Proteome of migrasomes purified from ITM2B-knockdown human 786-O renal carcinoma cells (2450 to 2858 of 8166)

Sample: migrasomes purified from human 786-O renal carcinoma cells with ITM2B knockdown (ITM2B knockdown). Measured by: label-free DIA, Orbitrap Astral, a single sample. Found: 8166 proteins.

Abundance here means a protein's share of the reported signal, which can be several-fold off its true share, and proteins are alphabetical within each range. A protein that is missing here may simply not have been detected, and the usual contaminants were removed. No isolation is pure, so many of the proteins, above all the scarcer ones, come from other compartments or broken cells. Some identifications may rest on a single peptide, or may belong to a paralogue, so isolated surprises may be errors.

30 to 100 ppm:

| gene | name |
| --- | --- |
| AARS2 | Alanine--tRNA ligase, mitochondrial |
| ABCB1 | ATP-dependent translocase ABCB1 |
| ABCB8 | Mitochondrial potassium channel ATP-binding subunit |
| ABCC1 | Multidrug resistance-associated protein 1 |
| ABCF3 | ATP-binding cassette sub-family F member 3 |
| ABHD14B | Putative protein-lysine deacylase ABHD14B |
| ACAA2 | 3-ketoacyl-CoA thiolase, mitochondrial |
| ADAR | Double-stranded RNA-specific adenosine deaminase |
| ADI1 | Acireductone dioxygenase |
| AGO2 | Protein argonaute-2 |
| AGPAT2 | 1-acyl-sn-glycerol-3-phosphate acyltransferase beta |
| AGRN | Agrin |
| AIDA | Axin interactor, dorsalization-associated protein |
| AIG1 | Androgen-induced gene 1 protein |
| AKR7A2 | Aflatoxin B1 aldehyde reductase member 2 |
| ALDH2 | Aldehyde dehydrogenase, mitochondrial |
| ALG1 | Chitobiosyldiphosphodolichol beta-mannosyltransferase |
| ALG3 | Dol-P-Man:Man(5)GlcNAc(2)-PP-Dol alpha-1,3-mannosyltransferase |
| ALG9 | Alpha-1,2-mannosyltransferase ALG9 |
| AP1S1 | AP-1 complex subunit sigma-1A |
| APAF1 | Apoptotic protease-activating factor 1 |
| ARHGAP5 | Rho GTPase-activating protein 5 |
| ARHGEF2 | Rho guanine nucleotide exchange factor 2 |
| ARL3 | ADP-ribosylation factor-like protein 3 |
| ARMC8 | Armadillo repeat-containing protein 8 |
| ATP6AP1 | V-type proton ATPase subunit S1 |
| AVEN | Cell death regulator Aven |
| BABAM1 | BRISC and BRCA1-A complex member 1 |
| BAG5 | BAG family molecular chaperone regulator 5 |
| BAIAP2 | BAR/IMD domain-containing adapter protein 2 |
| BARGIN | Bargin |
| BBS4 | BBSome complex member BBS4 |
| BCAR1 | Breast cancer anti-estrogen resistance protein 1 |
| BCKDHB | 2-oxoisovalerate dehydrogenase subunit beta, mitochondrial |
| BCKDK | Branched-chain alpha-ketoacid dehydrogenase kinase |
| BICC1 | Protein bicaudal C homolog 1 |
| BIRC6 | Dual E2 ubiquitin-conjugating enzyme/E3 ubiquitin-protein ligase BIRC6 |
| BRAT1 | Integrator complex assembly factor BRAT1 |
| BTAF1 | TATA-binding protein-associated factor 172 |
| C1orf52 | UPF0690 protein C1orf52 |
| CAMK2G | Calcium/calmodulin-dependent protein kinase type II subunit gamma |
| CAVIN3 | Caveolae-associated protein 3 |
| CBX5 | Chromobox protein homolog 5 |
| CCDC6 | Coiled-coil domain-containing protein 6 |
| CCDC93 | Coiled-coil domain-containing protein 93 |
| CDK5 | Cyclin-dependent kinase 5 |
| CEMIP2 | Cell surface hyaluronidase CEMIP2 |
| CERS5 | Ceramide synthase 5 |
| CGGBP1 | CGG triplet repeat-binding protein 1 |
| CHMP3 | Charged multivesicular body protein 3 |
| CHMP4B | Charged multivesicular body protein 4b |
| CIAO1 | Probable cytosolic iron-sulfur protein assembly protein CIAO1 |
| CIAO2B | Cytosolic iron-sulfur assembly component 2B |
| CLCC1 | Chloride channel CLIC-like protein 1 |
| CLN6 | Ceroid-lipofuscinosis neuronal protein 6 |
| CNTNAP1 | Contactin-associated protein 1 |
| COA6 | Cytochrome c oxidase assembly factor 6 homolog |
| COL6A1 | Collagen alpha-1(VI) chain |
| COL6A2 | Collagen alpha-2(VI) chain |
| COPG2 | Coatomer subunit gamma-2 |
| COX7A2L | Cytochrome c oxidase subunit 7A2-like, mitochondrial |
| CPD | Carboxypeptidase D |
| CPPED1 | Serine/threonine-protein phosphatase CPPED1 |
| CTBP1 | C-terminal-binding protein 1 |
| CTDNEP1 | CTD nuclear envelope phosphatase 1 |
| CTHRC1 | Collagen triple helix repeat-containing protein 1 |
| CTSC | Dipeptidyl peptidase 1 |
| CUL5 | Cullin-5 |
| CUL7 | Cullin-7 |
| DCAF7 | DDB1- and CUL4-associated factor 7 |
| DCP1A | mRNA-decapping enzyme 1A |
| DCTN1 | Dynactin subunit 1 |
| DCTPP1 | dCTP pyrophosphatase 1 |
| DDX42 | ATP-dependent RNA helicase DDX42 |
| DERA | Deoxyribose-phosphate aldolase |
| DERL2 | Derlin-2 |
| DGKZ | Diacylglycerol kinase zeta |
| DHRS11 | Dehydrogenase/reductase SDR family member 11 |
| DHX36 | ATP-dependent DNA/RNA helicase DHX36 |
| DIAPH3 | Protein diaphanous homolog 3 |
| DIP2A | Disco-interacting protein 2 homolog A |
| DIP2C | Disco-interacting protein 2 homolog C |
| DIS3L2 | DIS3-like exonuclease 2 |
| DMBT1 | Scavenger receptor cysteine-rich domain-containing protein DMBT1 |
| DNAJB6 | DnaJ homolog subfamily B member 6 |
| DNPH1 | 5-hydroxymethyl-dUMP N-hydrolase |
| DNTTIP2 | Deoxynucleotidyltransferase terminal-interacting protein 2 |
| DOCK9 | Dedicator of cytokinesis protein 9 |
| DOLPP1 | Dolichyldiphosphatase 1 |
| DPM3 | Dolichol-phosphate mannosyltransferase subunit 3 |
| DPP8 | Dipeptidyl peptidase 8 |
| DTD1 | D-aminoacyl-tRNA deacylase 1 |
| DUSP23 | Dual specificity protein phosphatase 23 |
| DUSP3 | Dual specificity protein phosphatase 3 |
| DYNLL2 | Dynein light chain 2, cytoplasmic |
| DYNLT3 | Dynein light chain Tctex-type 3 |
| ECHDC1 | Ethylmalonyl-CoA decarboxylase |
| EED | Polycomb protein EED |
| EFL1 | Elongation factor-like GTPase 1 |
| EIF2AK3 | Eukaryotic translation initiation factor 2-alpha kinase 3 |
| EIF2B4 | Translation initiation factor eIF2B subunit delta |
| EMC4 | ER membrane protein complex subunit 4 |
| EMC8 | ER membrane protein complex subunit 8 |
| EML3 | Echinoderm microtubule-associated protein-like 3 |
| ENAH | Protein enabled homolog |
| EPS15L1 | Epidermal growth factor receptor substrate 15-like 1 |
| ERBIN | Erbin |
| ERCC3 | General transcription and DNA repair factor IIH helicase/translocase subunit XPB |
| ERGIC2 | Endoplasmic reticulum-Golgi intermediate compartment protein 2 |
| EXOC3 | Exocyst complex component 3 |
| F3 | Tissue factor |
| FADD | FAS-associated death domain protein |
| FAH | Fumarylacetoacetase |
| FAM118B | Protein FAM118B |
| FAM120A | Constitutive coactivator of PPAR-gamma-like protein 1 |
| FAM162A | Protein FAM162A |
| FAM98B | Protein FAM98B |
| FBXO22 | F-box only protein 22 |
| FDXR | NADPH:adrenodoxin oxidoreductase, mitochondrial |
| FITM2 | Acyl-coenzyme A diphosphatase FITM2 |
| FUCA2 | Plasma alpha-L-fucosidase |
| GABARAPL2 | Gamma-aminobutyric acid receptor-associated protein-like 2 |
| GALNT7 | N-acetylgalactosaminyltransferase 7 |
| GBF1 | Golgi-specific brefeldin A-resistance guanine nucleotide exchange factor 1 |
| GBP1 | Guanylate-binding protein 1 |
| GCDH | Glutaryl-CoA dehydrogenase, mitochondrial |
| GET4 | Golgi to ER traffic protein 4 homolog |
| GFPT2 | Glutamine--fructose-6-phosphate aminotransferase [isomerizing] 2 |
| GIN1 | Gypsy retrotransposon integrase-like protein 1 |
| GINS1 | DNA replication complex GINS protein PSF1 |
| GLMN | Glomulin |
| GNAI1 | Guanine nucleotide-binding protein G(i) subunit alpha-1 |
| GNG2 | Guanine nucleotide-binding protein G(I)/G(S)/G(O) subunit gamma-2 |
| GNL1 | Guanine nucleotide-binding protein-like 1 |
| GNPNAT1 | Glucosamine 6-phosphate N-acetyltransferase |
| GNS | N-acetylglucosamine-6-sulfatase |
| GOLT1B | Vesicle transport protein GOT1B |
| GORASP2 | Golgi reassembly-stacking protein 2 |
| GPAM | Glycerol-3-phosphate acyltransferase 1, mitochondrial |
| GPT2 | Alanine aminotransferase 2 |
| GRB2 | Growth factor receptor-bound protein 2 |
| GRK2 | Beta-adrenergic receptor kinase 1 |
| GTF2I | General transcription factor II-I |
| GTPBP4 | GTP-binding protein 4 |
| GTPBP6 | Putative GTP-binding protein 6 |
| GUK1 | Guanylate kinase |
| GYS1 | Glycogen [starch] synthase, muscle |
| HABP2 | Factor VII-activating protease |
| HACL1 | 2-hydroxyacyl-CoA lyase 1 |
| HAT1 | Histone acetyltransferase type B catalytic subunit |
| HAUS6 | HAUS augmin-like complex subunit 6 |
| HCFC1 | Host cell factor 1 |
| HDAC7 | Histone deacetylase 7 |
| HERC2 | E3 ubiquitin-protein ligase HERC2 |
| HMBS | Porphobilinogen deaminase |
| HMGB2 | High mobility group protein B2 |
| HMOX1 | Heme oxygenase 1 |
| HS2ST1 | Heparan sulfate 2-O-sulfotransferase 1 |
| HSPBP1 | Hsp70-binding protein 1 |
| HTRA2 | Serine protease HTRA2, mitochondrial |
| HTT | Huntingtin |
| HUS1 | Checkpoint protein HUS1 |
| IER3IP1 | Immediate early response 3-interacting protein 1 |
| ISOC1 | Isochorismatase domain-containing protein 1 |
| ISOC2 | Isochorismatase domain-containing protein 2 |
| ITFG1 | T-cell immunomodulatory protein |
| ITGA2B | Integrin alpha-IIb |
| KIF16B | Kinesin-like protein KIF16B |
| KIRREL1 | Kin of IRRE-like protein 1 |
| KPNA7 | Importin subunit alpha-8 |
| LANCL2 | LanC-like protein 2 |
| LDLRAP1 | Low density lipoprotein receptor adapter protein 1 |
| LPCAT2 | Lysophosphatidylcholine acyltransferase 2 |
| LRRC57 | Leucine-rich repeat-containing protein 57 |
| LUC7L2 | Putative RNA-binding protein Luc7-like 2 |
| MAGED2 | Melanoma-associated antigen D2 |
| MALSU1 | Mitochondrial assembly of ribosomal large subunit protein 1 |
| MAN2B1 | Lysosomal alpha-mannosidase |
| MAP2K1 | Dual specificity mitogen-activated protein kinase kinase 1 |
| MAPK3 | Mitogen-activated protein kinase 3 |
| MBLAC2 | Acyl-coenzyme A thioesterase MBLAC2 |
| MBTPS2 | Membrane-bound transcription factor site-2 protease |
| MCCC1 | Methylcrotonoyl-CoA carboxylase subunit alpha, mitochondrial |
| MCMBP | Mini-chromosome maintenance complex-binding protein |
| MCTS1 | Malignant T-cell-amplified sequence 1 |
| ME1 | NADP-dependent malic enzyme |
| MFAP1 | Microfibrillar-associated protein 1 |
| MIA3 | Transport and Golgi organization protein 1 homolog |
| MICU2 | Calcium uptake protein 2, mitochondrial |
| MLYCD | Malonyl-CoA decarboxylase, mitochondrial |
| MOB3A | MOB kinase activator 3A |
| MON2 | Protein MON2 homolog |
| MOXD1 | DBH-like monooxygenase protein 1 |
| MPRIP | Myosin phosphatase Rho-interacting protein |
| MRM3 | rRNA methyltransferase 3, mitochondrial |
| MRPL10 | Large ribosomal subunit protein uL10m |
| MRPL2 | Large ribosomal subunit protein uL2m |
| MRPL30 | Large ribosomal subunit protein uL30m |
| MRPL33 | Large ribosomal subunit protein bL33m |
| MRPL41 | Large ribosomal subunit protein mL41 |
| MRPL48 | Large ribosomal subunit protein mL48 |
| MRPL54 | Large ribosomal subunit protein mL54 |
| MRPS18B | Small ribosomal subunit protein mS40 |
| MRPS18C | Small ribosomal subunit protein bS18m |
| MRPS28 | Small ribosomal subunit protein bS1m |
| MRPS33 | Small ribosomal subunit protein mS33 |
| MRPS34 | Small ribosomal subunit protein mS34 |
| MRS2 | Magnesium transporter MRS2 homolog, mitochondrial |
| MRTO4 | mRNA turnover protein 4 homolog |
| MSH6 | DNA mismatch repair protein Msh6 |
| MTERF4 | Transcription termination factor 4, mitochondrial |
| MTX1 | Metaxin-1 |
| NAE1 | NEDD8-activating enzyme E1 regulatory subunit |
| NAV3 | Neuron navigator 3 |
| NDFIP1 | NEDD4 family-interacting protein 1 |
| NDST1 | Bifunctional heparan sulfate N-deacetylase/N-sulfotransferase 1 |
| NECAP2 | Adaptin ear-binding coat-associated protein 2 |
| NIT1 | Deaminated glutathione amidase |
| NLN | Neurolysin, mitochondrial |
| NLRX1 | NLR family member X1 |
| NMD3 | 60S ribosomal export protein NMD3 |
| NMES1 | Normal mucosa of esophagus-specific gene 1 protein |
| NOP56 | Nucleolar protein 56 |
| NPC2 | NPC intracellular cholesterol transporter 2 |
| NPLOC4 | Nuclear protein localization protein 4 homolog |
| NRM | Nurim |
| NTPCR | Cancer-related nucleoside-triphosphatase |
| NUDT1 | Oxidized purine nucleoside triphosphate hydrolase |
| NUP93 | Nuclear pore complex protein Nup93 |
| OGA | Protein O-GlcNAcase |
| OGFOD3 | 2-oxoglutarate and iron-dependent oxygenase domain-containing protein 3 |
| ORC4 | Origin recognition complex subunit 4 |
| ORC5 | Origin recognition complex subunit 5 |
| ORMDL1 | ORM1-like protein 1 |
| OS9 | Protein OS-9 |
| PABPN1 | Polyadenylate-binding protein 2 |
| PDCL3 | Phosducin-like protein 3 |
| PDHX | Pyruvate dehydrogenase protein X component, mitochondrial |
| PDS5A | Sister chromatid cohesion protein PDS5 homolog A |
| PET100 | Protein PET100 homolog, mitochondrial |
| PGM3 | Phosphoacetylglucosamine mutase |
| PHC3 | Polyhomeotic-like protein 3 |
| PHLDB1 | Pleckstrin homology-like domain family B member 1 |
| PHLPP2 | PH domain leucine-rich repeat-containing protein phosphatase 2 |
| PIP4P2 | Type 2 phosphatidylinositol 4,5-bisphosphate 4-phosphatase |
| PITPNA | Phosphatidylinositol transfer protein alpha isoform |
| PLAU | Urokinase-type plasminogen activator |
| PLCB4 | 1-phosphatidylinositol 4,5-bisphosphate phosphodiesterase beta-4 |
| PLEK2 | Pleckstrin-2 |
| PLGRKT | Plasminogen receptor (KT) |
| PLPBP | Pyridoxal phosphate homeostasis protein |
| PLSCR1 | Phospholipid scramblase 1 |
| PNKP | Bifunctional polynucleotide phosphatase/kinase |
| PNO1 | RNA-binding protein PNO1 |
| PNPO | Pyridoxine-5'-phosphate oxidase |
| POLR1A | DNA-directed RNA polymerase I subunit RPA1 |
| POLR2B | DNA-directed RNA polymerase II subunit RPB2 |
| POLR2E | DNA-directed RNA polymerases I, II, and III subunit RPABC1 |
| POLR2H | DNA-directed RNA polymerases I, II, and III subunit RPABC3 |
| POLRMT | DNA-directed RNA polymerase, mitochondrial |
| POP1 | Ribonucleases P/MRP protein subunit POP1 |
| PPM1B | Protein phosphatase 1B |
| PPM1G | Protein phosphatase 1G |
| PPP1R12A | Protein phosphatase 1 regulatory subunit 12A |
| PPP2R2A | Serine/threonine-protein phosphatase 2A 55 kDa regulatory subunit B alpha isoform |
| PPP2R3A | Serine/threonine-protein phosphatase 2A regulatory subunit B'' subunit alpha |
| PPP2R5E | Serine/threonine-protein phosphatase 2A 56 kDa regulatory subunit epsilon isoform |
| PPP6R3 | Serine/threonine-protein phosphatase 6 regulatory subunit 3 |
| PRCP | Lysosomal Pro-X carboxypeptidase |
| PREB | Guanine nucleotide-exchange factor SEC12 |
| PREPL | Prolyl endopeptidase-like |
| PRKAG1 | 5'-AMP-activated protein kinase subunit gamma-1 |
| PSMB10 | Proteasome subunit beta type-10 |
| PSPH | Phosphoserine phosphatase |
| PTBP3 | Polypyrimidine tract-binding protein 3 |
| PTK2 | Focal adhesion kinase 1 |
| PTP4A2 | Protein tyrosine phosphatase type IVA 2 |
| PTPN11 | Tyrosine-protein phosphatase non-receptor type 11 |
| PTPN21 | Tyrosine-protein phosphatase non-receptor type 21 |
| QSOX2 | Sulfhydryl oxidase 2 |
| RAB11FIP5 | Rab11 family-interacting protein 5 |
| RAB27A | Ras-related protein Rab-27A |
| RAB5B | Ras-related protein Rab-5B |
| RAB8B | Ras-related protein Rab-8B |
| RABL6 | Rab-like protein 6 |
| RAD23A | UV excision repair protein RAD23 homolog A |
| RAD50 | DNA repair protein RAD50 |
| RAF1 | RAF proto-oncogene serine/threonine-protein kinase |
| RAI14 | Ankycorbin |
| RANBP2 | E3 SUMO-protein ligase RanBP2 |
| RBBP5 | Retinoblastoma-binding protein 5 |
| RBM14 | RNA-binding protein 14 |
| RBM15 | RNA-binding protein 15 |
| RFC3 | Replication factor C subunit 3 |
| RIPK1 | Receptor-interacting serine/threonine-protein kinase 1 |
| RIPK4 | Receptor-interacting serine/threonine-protein kinase 4 |
| RIPOR1 | Rho family-interacting cell polarization regulator 1 |
| RP2 | Protein XRP2 |
| RPA1 | Replication protein A 70 kDa DNA-binding subunit |
| RRM1 | Ribonucleoside-diphosphate reductase large subunit |
| RRP1B | Ribosomal RNA processing protein 1 homolog B |
| S100A2 | Protein S100-A2 |
| SAAL1 | Protein SAAL1 |
| SBF1 | Myotubularin-related protein 5 |
| SCFD1 | Sec1 family domain-containing protein 1 |
| SDF2 | Stromal cell-derived factor 2 |
| SDHAF2 | Succinate dehydrogenase assembly factor 2, mitochondrial |
| SDHAF4 | Succinate dehydrogenase assembly factor 4, mitochondrial |
| SDHB | Succinate dehydrogenase [ubiquinone] iron-sulfur subunit, mitochondrial |
| SDHD | Succinate dehydrogenase [ubiquinone] cytochrome b small subunit, mitochondrial |
| SEH1L | Nucleoporin SEH1 |
| SELENOS | Selenoprotein S |
| SEMA5A | Semaphorin-5A |
| SF3B6 | Splicing factor 3B subunit 6 |
| SFT2D2 | Vesicle transport protein SFT2B |
| SH3BGRL | Adapter SH3BGRL |
| SH3BP2 | SH3 domain-binding protein 2 |
| SH3KBP1 | SH3 domain-containing kinase-binding protein 1 |
| SHC1 | SHC-transforming protein 1 |
| SHTN1 | Shootin-1 |
| SIL1 | Nucleotide exchange factor SIL1 |
| SKIC2 | Superkiller complex protein 2 |
| SLC15A4 | Solute carrier family 15 member 4 |
| SLC16A2 | Monocarboxylate transporter 8 |
| SLC25A16 | Solute carrier family 25 member 16 |
| SLC25A29 | Mitochondrial basic amino acids transporter |
| SLC2A3 | Solute carrier family 2, facilitated glucose transporter member 3 |
| SLC38A2 | Sodium-coupled neutral amino acid symporter 2 |
| SLC4A7 | Sodium bicarbonate cotransporter 3 |
| SLC52A2 | Solute carrier family 52, riboflavin transporter, member 2 |
| SLC9A6 | Sodium/hydrogen exchanger 6 |
| SMC3 | Structural maintenance of chromosomes protein 3 |
| SMDT1 | Essential MCU regulator, mitochondrial |
| SNRPA1 | U2 small nuclear ribonucleoprotein A' |
| SNX12 | Sorting nexin-12 |
| SNX27 | Sorting nexin-27 |
| SPARC | SPARC |
| SPATS2L | SPATS2-like protein |
| SPECC1 | Cytospin-B |
| SPPL2A | Signal peptide peptidase-like 2A |
| SPR | Sepiapterin reductase |
| SPRYD4 | SPRY domain-containing protein 4 |
| SQSTM1 | Sequestosome-1 |
| SRGAP2 | SLIT-ROBO Rho GTPase-activating protein 2 |
| SRP19 | Signal recognition particle 19 kDa protein |
| SRPRA | Signal recognition particle receptor subunit alpha |
| SRSF11 | Serine/arginine-rich splicing factor 11 |
| SRSF7 | Serine/arginine-rich splicing factor 7 |
| SRSF9 | Serine/arginine-rich splicing factor 9 |
| SSRP1 | FACT complex subunit SSRP1 |
| ST3GAL2 | CMP-N-acetylneuraminate-beta-galactosamide-alpha-2,3-sialyltransferase 2 |
| ST3GAL4 | CMP-N-acetylneuraminate-beta-galactosamide-alpha-2,3-sialyltransferase 4 |
| STAG1 | Cohesin subunit SA-1 |
| STK24 | Serine/threonine-protein kinase 24 |
| STOM | Stomatin |
| STRN | Striatin |
| STUB1 | E3 ubiquitin-protein ligase CHIP |
| STXBP1 | Syntaxin-binding protein 1 |
| SUMO1 | Small ubiquitin-related modifier 1 |
| SUN1 | SUN domain-containing protein 1 |
| SWAP70 | Switch-associated protein 70 |
| SYNJ2BP | Synaptojanin-2-binding protein |
| SYVN1 | E3 ubiquitin-protein ligase synoviolin |
| TARS2 | Threonine--tRNA ligase, mitochondrial |
| TBC1D22A | TBC1 domain family member 22A |
| TBL1XR1 | F-box-like/WD repeat-containing protein TBL1XR1 |
| TBL3 | Transducin beta-like protein 3 |
| TBPL1 | TATA box-binding protein-like 1 |
| TCEA1 | Transcription elongation factor A protein 1 |
| TECPR1 | Tectonin beta-propeller repeat-containing protein 1 |
| TIMM21 | Mitochondrial import inner membrane translocase subunit Tim21 |
| TIMMDC1 | Complex I assembly factor TIMMDC1, mitochondrial |
| TJP2 | Tight junction protein 2 |
| TK1 | Thymidine kinase, cytosolic |
| TLCD4 | TLC domain-containing protein 4 |
| TMA7B/TMA7 | Translation machinery-associated protein 7B |
| TMBIM1 | Protein lifeguard 3 |
| TMCC1 | Transmembrane and coiled-coil domains protein 1 |
| TMED1 | Transmembrane emp24 domain-containing protein 1 |
| TMEM208 | Transmembrane protein 208 |
| TMEM222 | Transmembrane protein 222 |
| TMEM41B | Transmembrane protein 41B |
| TMEM51 | Transmembrane protein 51 |
| TMX2 | Thioredoxin-related transmembrane protein 2 |
| TPM2 | Tropomyosin beta chain |
| TRAF2 | TNF receptor-associated factor 2 |
| TRIP10 | Cdc42-interacting protein 4 |
| TSR1 | Pre-rRNA-processing protein TSR1 homolog |
| TTLL12 | Tubulin--tyrosine ligase-like protein 12 |
| UBE2O | (E3-independent) E2 ubiquitin-conjugating enzyme |
| UBE3C | Ubiquitin-protein ligase E3C |
| UBLCP1 | Ubiquitin-like domain-containing CTD phosphatase 1 |
| UBQLN1 | Ubiquilin-1 |
| UBXN1 | UBX domain-containing protein 1 |
| UBXN7 | UBX domain-containing protein 7 |
| UFD1 | Ubiquitin recognition factor in ER-associated degradation protein 1 |
| UQCC1 | Ubiquinol-cytochrome c reductase complex assembly factor 1 |
| UQCRQ | Cytochrome b-c1 complex subunit 8 |
| USO1 | General vesicular transport factor p115 |
| VAMP8 | Vesicle-associated membrane protein 8 |
| VANGL1 | Vang-like protein 1 |
| VPS28 | Vacuolar protein sorting-associated protein 28 homolog |
| WDR91 | WD repeat-containing protein 91 |
| XRN2 | 5'-3' exoribonuclease 2 |
| XXYLT1 | Xyloside xylosyltransferase 1 |
| YIPF5 | Protein YIPF5 |
| YME1L1 | ATP-dependent zinc metalloprotease YME1L1 |
| YPEL5 | Protein yippee-like 5 |
| YTHDF3 | YTH domain-containing family protein 3 |